**G3N821 Profilin in Gasterosteus aculeatus**

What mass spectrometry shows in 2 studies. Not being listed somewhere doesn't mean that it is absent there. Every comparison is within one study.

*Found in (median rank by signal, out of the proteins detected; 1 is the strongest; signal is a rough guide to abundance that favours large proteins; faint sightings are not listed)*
gill — #150 of 1200 (1 study)
body cavity fluid (Gasterosteus aculeatus with Schistocephalus solidus) — #110 of 180 (1 study)
body cavity fluid — #100 of 150 (1 study)